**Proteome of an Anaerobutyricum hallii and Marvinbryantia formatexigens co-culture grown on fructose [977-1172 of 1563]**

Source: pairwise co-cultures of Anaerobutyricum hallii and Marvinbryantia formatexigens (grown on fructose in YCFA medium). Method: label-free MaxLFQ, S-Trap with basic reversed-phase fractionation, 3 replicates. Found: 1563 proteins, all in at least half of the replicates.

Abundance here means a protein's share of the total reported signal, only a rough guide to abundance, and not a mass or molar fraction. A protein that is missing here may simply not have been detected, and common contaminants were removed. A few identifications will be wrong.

977. EET61043.1 – penicillin-binding protein, transpeptidase domain protein [81 ppm]
978. EET60958.1 – hypothetical protein BRYFOR_07024 [81 ppm]
979. EET58626.1 – hypothetical protein BRYFOR_09462 [81 ppm]
980. EET58767.1 – PHP domain protein [81 ppm]
981. EET58760.1 – EDD domain protein, DegV family [81 ppm]
982. EET59959.1 – hypothetical protein BRYFOR_08083 [80 ppm]
983. EET61620.1 – CoA binding domain protein [80 ppm]
984. EET58667.1 – hypothetical protein BRYFOR_09395 [80 ppm]
985. EET62216.1 – putative cob(I)yrinic acid a,c-diamide adenosyltransferase [80 ppm]
986. EET58446.1 – hypothetical protein BRYFOR_09603 [80 ppm]
987. EET61526.1 – ABC transporter, ATP-binding protein [80 ppm]
988. WP_096239423.1 – signal recognition particle protein from Anaerobutyricum hallii [79 ppm]
989. EET61114.1 – S1 RNA binding domain protein [79 ppm]
990. EET62894.1 – propanediol utilization protein PduL [79 ppm]
991. WP_096239335.1 – hypothetical protein from Anaerobutyricum hallii [79 ppm, detected in 2 of 3]
992. EET61190.1 – hypothetical protein BRYFOR_06835 [79 ppm]
993. EET59176.1 – copper-exporting ATPase [79 ppm, detected in 2 of 3]
994. EET60955.1 – cysteine synthase A [79 ppm]
995. EET60654.1 – glycosyltransferase, group 2 family protein [78 ppm]
996. WP_096241167.1 – TrpB-like pyridoxal phosphate-dependent enzyme from Anaerobutyricum hallii [78 ppm]
997. EET60535.1 – hypothetical protein BRYFOR_07352 [78 ppm]
998. EET60580.1 – alcohol dehydrogenase, zinc-containing [78 ppm]
999. WP_021906699.1 – SEL1-like repeat protein from Anaerobutyricum hallii [78 ppm]
1000. EET62461.1 – hypothetical protein BRYFOR_05496 [78 ppm]
1001. EET62060.1 – hypothetical protein BRYFOR_05723 [78 ppm]
1002. EET61116.1 – hypothetical protein BRYFOR_06761 [78 ppm, detected in 2 of 3]
1003. EET61397.1 – thioredoxin [78 ppm, detected in 2 of 3]
1004. WP_096240558.1 – polysaccharide deacetylase family protein from Anaerobutyricum hallii [77 ppm]
1005. EET59759.1 – hypothetical protein BRYFOR_08375 [77 ppm, detected in 2 of 3]
1006. EET60590.1 – phosphocarrier protein HPr family protein [77 ppm]
1007. EET59203.1 – ATP-dependent chaperone protein ClpB [77 ppm]
1008. EET61224.1 – glycosyl hydrolase, family 31 [77 ppm]
1009. EET61522.1 – magnesium transporter [77 ppm]
1010. EET62335.1 – hypothetical protein BRYFOR_05368 [77 ppm]
1011. EET61715.1 – aldehyde dehydrogenase (NAD) family protein [76 ppm]
1012. EET62474.1 – hypothetical protein BRYFOR_05509 [76 ppm]
1013. EET60437.1 – hypothetical protein BRYFOR_07633 [76 ppm]
1014. EET62010.1 – aminotransferase, class I/II [76 ppm]
1015. EET59185.1 – FCD domain protein [76 ppm]
1016. EET59786.1 – ABC transporter, ATP-binding protein [76 ppm]
1017. EET61270.1 – glycosyl hydrolase family 3 N-terminal domain protein [76 ppm]
1018. EET62356.1 – transcriptional regulator, Cro/CI family [76 ppm]
1019. EET60224.1 – DNA primase [75 ppm, detected in 2 of 3]
1020. EET58890.1 – CobQ/CobB/MinD/ParA nucleotide binding domain protein [75 ppm]
1021. EET61544.1 – repressor LexA [75 ppm]
1022. EET59779.1 – 2-C-methyl-D-erythritol 2,4-cyclodiphosphate synthase [75 ppm, detected in 2 of 3]
1023. EET58408.1 – hypothetical protein BRYFOR_09637 [75 ppm]
1024. WP_096240753.1 – hypothetical protein from Anaerobutyricum hallii [75 ppm]
1025. EET61031.1 – cell wall-binding repeat protein [75 ppm]
1026. EET58386.1 – hypothetical protein BRYFOR_09675 [75 ppm]
1027. EET61098.1 – hypothetical protein BRYFOR_06742 [75 ppm]
1028. EET60005.1 – hypothetical protein BRYFOR_08129 [75 ppm, detected in 2 of 3]
1029. EET62556.1 – flavodoxin [74 ppm]
1030. EET58766.1 – Cof-like hydrolase [74 ppm, detected in 2 of 3]
1031. EET62768.1 – nitroreductase family protein [74 ppm]
1032. EET62343.1 – putative precorrin-8X methylmutase [74 ppm]
1033. EET62342.1 – putative adenosylcobyric acid synthase (glutamine-hydrolyzing) [73 ppm]
1034. EET60976.1 – homocysteine S-methyltransferase [73 ppm]
1035. EET62012.1 – hypothetical protein BRYFOR_06206 [72 ppm]
1036. EET61614.1 – hypothetical protein BRYFOR_06297 [72 ppm]
1037. EET58561.1 – polyphosphate kinase 1 [72 ppm]
1038. EET58936.1 – hypothetical protein BRYFOR_09042 [72 ppm]
1039. EET58804.1 – di-trans,poly-cis-decaprenylcistransferase [72 ppm]
1040. EET61646.1 – ketose-bisphosphate aldolase [71 ppm]
1041. EET62361.1 – hypothetical protein BRYFOR_05394 [71 ppm]
1042. EET61166.1 – hypothetical protein BRYFOR_06811 [71 ppm]
1043. EET61200.1 – ABC transporter, solute-binding protein [71 ppm]
1044. EET58710.1 – hypothetical protein BRYFOR_09309 [71 ppm]
1045. WP_096239389.1 – type I glutamate--ammonia ligase from Anaerobutyricum hallii [71 ppm]
1046. EET59691.1 – undecaprenyldiphospho-muramoylpentapeptide beta-N-acetylglucosaminyltransferase [71 ppm]
1047. WP_021907103.1 – dihydroorotase from Anaerobutyricum hallii [71 ppm]
1048. EET61883.1 – Tat pathway signal sequence domain protein [71 ppm]
1049. EET58300.1 – anaerobic ribonucleoside-triphosphate reductase [71 ppm]
1050. EET59156.1 – putative serine O-acetyltransferase [70 ppm]
1051. EET58603.1 – glycosyl hydrolase family 2, sugar binding domain protein [70 ppm]
1052. EET62496.1 – glycosyltransferase, group 2 family protein [70 ppm]
1053. EET59184.1 – 4-(cytidine 5'-diphospho)-2-C-methyl-D-erythritol kinase [70 ppm]
1054. EET59532.1 – anaerobic ribonucleoside-triphosphate reductase [70 ppm]
1055. EET62309.1 – hypothetical protein BRYFOR_05342 [69 ppm]
1056. EET61967.1 – response regulator receiver domain protein [69 ppm]
1057. EET59597.1 – Sua5/YciO/YrdC/YwlC family protein [69 ppm]
1058. EET58523.1 – phosphoribulokinase/uridine kinase family protein [69 ppm]
1059. EET58269.1 – hypothetical protein BRYFOR_09790 [69 ppm]
1060. EET61016.1 – hypothetical protein BRYFOR_07083 [69 ppm]
1061. WP_096239176.1 – AAA family ATPase from Anaerobutyricum hallii [69 ppm]
1062. WP_096239870.1 – peptidase M16 from Anaerobutyricum hallii [69 ppm]
1063. EET58437.1 – radical SAM domain protein [68 ppm]
1064. EET61938.1 – RelA/SpoT family protein [68 ppm]
1065. EET62044.1 – hypothetical protein BRYFOR_05707 [68 ppm]
1066. EET60613.1 – ribonucleoside-diphosphate reductase, adenosylcobalamin-dependent [68 ppm]
1067. EET59696.1 – metallo-beta-lactamase domain protein [68 ppm]
1068. EET61757.1 – chorismate synthase [68 ppm]
1069. EET58455.1 – imidazoleglycerol-phosphate dehydratase [68 ppm]
1070. WP_096241545.1 – S1 RNA-binding domain-containing protein from Anaerobutyricum hallii [67 ppm]
1071. WP_021906324.1 – aminotransferase class I/II-fold pyridoxal phosphate-dependent enzyme from Anaerobutyricum hallii [67 ppm]
1072. EET58621.1 – putative DNA gyrase, B subunit [67 ppm]
1073. EET62125.1 – ABC transporter, solute-binding protein [67 ppm]
1074. EET62667.1 – RNA polymerase factor sigma-70 [67 ppm]
1075. EET59316.1 – hypothetical protein BRYFOR_08630 [67 ppm]
1076. EET59143.1 – glycosyl hydrolase family 3 N-terminal domain protein [67 ppm]
1077. EET61681.1 – ABC transporter, ATP-binding protein [67 ppm]
1078. EET60789.1 – branched-chain amino acid ABC transporter, permease protein [67 ppm]
1079. EET60032.1 – hypothetical protein BRYFOR_07883 [66 ppm]
1080. EET62791.1 – ABC transporter, permease protein [66 ppm, detected in 2 of 3]
1081. EET61459.1 – tRNA pseudouridine synthase A [66 ppm]
1082. EET61598.1 – KH domain protein [66 ppm]
1083. WP_096241653.1 – YigZ family protein from Anaerobutyricum hallii [66 ppm, detected in 2 of 3]
1084. EET60226.1 – phosphopantothenoylcysteine decarboxylase/phosphopantothenate--cysteine ligase [66 ppm]
1085. EET62661.1 – Alpha-L-arabinofuranosidase domain protein [66 ppm]
1086. EET62845.1 – GDSL-like protein [65 ppm]
1087. EET58661.1 – cobalt ABC transporter, ATP-binding protein [65 ppm]
1088. EET58824.1 – hypothetical protein BRYFOR_09284 [65 ppm, detected in 2 of 3]
1089. EET61237.1 – ABC transporter, permease protein [64 ppm]
1090. EET60592.1 – hypothetical protein BRYFOR_07410 [64 ppm, detected in 2 of 3]
1091. WP_096241635.1 – dihydroorotate dehydrogenase electron transfer subunit from Anaerobutyricum hallii [64 ppm]
1092. EET58262.1 – NAD+ synthase [64 ppm]
1093. WP_096239286.1 – Stk1 family PASTA domain-containing Ser/Thr kinase from Anaerobutyricum hallii [64 ppm]
1094. EET62822.1 – oligoendopeptidase F [64 ppm]
1095. EET62574.1 – hypothetical protein BRYFOR_05609 [63 ppm, detected in 2 of 3]
1096. EET58600.1 – hypothetical protein BRYFOR_09436 [63 ppm]
1097. EET60389.1 – hypothetical protein BRYFOR_07585 [63 ppm]
1098. EET62722.1 – ATPase family associated with various cellular activities (AAA) [63 ppm]
1099. EET59852.1 – hypothetical protein BRYFOR_08226 [63 ppm]
1100. EET61866.1 – renal dipeptidase family protein [63 ppm]
1101. EET62957.1 – dihydroorotate dehydrogenase, electron transfer subunit [62 ppm]
1102. EET62240.1 – ATPase family associated with various cellular activities (AAA) [62 ppm]
1103. WP_096239871.1 from Anaerobutyricum hallii [61 ppm]
1104. EET59499.1 – hydrolase, P-loop family [61 ppm]
1105. EET59848.1 – diaminopimelate epimerase [61 ppm]
1106. EET59717.1 – ABC transporter, ATP-binding protein [61 ppm]
1107. EET62175.1 – WbqC-like protein [61 ppm]
1108. EET61603.1 – haloacid dehalogenase-like hydrolase [61 ppm]
1109. EET58500.1 – transcription antitermination factor NusB [61 ppm]
1110. EET60199.1 – hypothetical protein BRYFOR_07759 [60 ppm]
1111. EET60438.1 – hypothetical protein BRYFOR_07634 [60 ppm]
1112. WP_096239918.1 – nickel pincer cofactor biosynthesis protein LarC from Anaerobutyricum hallii [60 ppm]
1113. WP_096238914.1 – diacylglycerol kinase family lipid kinase from Anaerobutyricum hallii [60 ppm, detected in 2 of 3]
1114. EET60548.1 – hypothetical protein BRYFOR_07365 [60 ppm]
1115. WP_096239491.1 – 1-deoxy-D-xylulose-5-phosphate reductoisomerase from Anaerobutyricum hallii [60 ppm]
1116. EET60631.1 – non-canonical purine NTP pyrophosphatase, RdgB/HAM1 family [60 ppm]
1117. WP_096239356.1 – NAD(P)/FAD-dependent oxidoreductase from Anaerobutyricum hallii [59 ppm]
1118. WP_096238941.1 – pyrroline-5-carboxylate reductase from Anaerobutyricum hallii [59 ppm]
1119. EET61616.1 – CBS domain protein [59 ppm]
1120. WP_096239031.1 – glutamate synthase subunit beta from Anaerobutyricum hallii [59 ppm]
1121. EET61749.1 – DNA-directed DNA polymerase [59 ppm]
1122. EET61693.1 – ribosome biogenesis GTP-binding protein YlqF [59 ppm]
1123. EET58298.1 – aspartyl/glutamyl-tRNA(Asn/Gln) amidotransferase, B subunit [59 ppm]
1124. EET60139.1 – UDP-N-acetylmuramate dehydrogenase [59 ppm]
1125. EET59196.1 – hypothetical protein BRYFOR_08910 [58 ppm]
1126. EET62229.1 – acetyltransferase, GNAT family [58 ppm]
1127. EET61113.1 – Acyl-ACP thioesterase [58 ppm]
1128. EET62876.1 – hypothetical protein BRYFOR_05227 [58 ppm]
1129. EET62152.1 – alpha amylase, catalytic domain protein [58 ppm]
1130. EET60387.1 – RecF/RecN/SMC N-terminal domain protein [58 ppm, detected in 2 of 3]
1131. EET60809.1 – hypothetical protein BRYFOR_07272 [58 ppm]
1132. EET61486.1 – toxin-antitoxin system, antitoxin component, HicB family [58 ppm, detected in 2 of 3]
1133. WP_096240564.1 – U32 family peptidase from Anaerobutyricum hallii [58 ppm]
1134. WP_157908548.1 – hypothetical protein from Anaerobutyricum hallii [58 ppm]
1135. EET60088.1 – hypothetical protein BRYFOR_07939 [58 ppm]
1136. EET60965.1 – PP-loop family protein [57 ppm]
1137. EET62958.1 – dihydroorotate dehydrogenase 1B [57 ppm]
1138. WP_096239719.1 – imidazole glycerol phosphate synthase subunit HisH from Anaerobutyricum hallii [57 ppm, detected in 2 of 3]
1139. WP_096239869.1 – LCP family protein from Anaerobutyricum hallii [57 ppm, detected in 2 of 3]
1140. EET61242.1 – hypothetical protein BRYFOR_06887 [57 ppm]
1141. EET58893.1 – tRNA uridine 5-carboxymethylaminomethyl modification enzyme GidA [56 ppm]
1142. EET60601.1 – excinuclease ABC, B subunit [56 ppm]
1143. EET61022.1 – putative glycogen debranching enzyme GlgX [56 ppm]
1144. EET61818.1 – transcriptional regulator NrdR [56 ppm]
1145. WP_096239637.1 – DNA polymerase I from Anaerobutyricum hallii [56 ppm]
1146. EET61089.1 – glycosyl hydrolase family 3 N-terminal domain protein [55 ppm]
1147. EET58602.1 – glycosyl hydrolase family 2, sugar binding domain protein [55 ppm]
1148. EET61951.1 – hypothetical protein BRYFOR_06145 [55 ppm]
1149. EET58946.1 – hypothetical protein BRYFOR_09052 [55 ppm]
1150. EET61223.1 – ABC transporter, permease protein [55 ppm, detected in 2 of 3]
1151. EET61118.1 – DNA polymerase III, alpha subunit [55 ppm]
1152. WP_096239100.1 – glycogen synthase GlgA from Anaerobutyricum hallii [55 ppm]
1153. EET59009.1 – UvrD/REP helicase, partial [55 ppm]
1154. EET58573.1 – bifunctional protein FolC [54 ppm]
1155. EET58663.1 – cobalt transport protein [54 ppm, detected in 2 of 3]
1156. EET62025.1 – putative guanylate kinase [54 ppm]
1157. EET62573.1 – ferrous iron transport protein B [54 ppm]
1158. WP_096239023.1 – shikimate dehydrogenase from Anaerobutyricum hallii [54 ppm]
1159. EET62793.1 – sugar-binding domain protein [54 ppm]
1160. EET61456.1 – kinase, PfkB family [54 ppm]
1161. EET59374.1 – S-adenosylmethionine:tRNA ribosyltransferase-isomerase [53 ppm, detected in 2 of 3]
1162. EET61687.1 – putative FeS-containing Cyanobacterial-specific oxidoreductase [53 ppm]
1163. EET58945.1 – hypothetical protein BRYFOR_09051 [53 ppm, detected in 2 of 3]
1164. WP_096240854.1 – galactokinase from Anaerobutyricum hallii [53 ppm, detected in 2 of 3]
1165. WP_096239488.1 – ribonuclease R from Anaerobutyricum hallii [53 ppm]
1166. EET61701.1 – signal recognition particle protein [53 ppm]
1167. WP_096241679.1 – TAXI family TRAP transporter solute-binding subunit from Anaerobutyricum hallii [53 ppm]
1168. WP_096241173.1 – sugar ABC transporter ATP-binding protein from Anaerobutyricum hallii [53 ppm, detected in 2 of 3]
1169. EET61267.1 – LytTr DNA-binding domain protein [53 ppm]
1170. WP_021906968.1 – ABC transporter ATP-binding protein from Anaerobutyricum hallii [52 ppm, detected in 2 of 3]
1171. EET61780.1 – shikimate dehydrogenase [52 ppm]
1172. EET59831.1 – divergent AAA domain protein [52 ppm]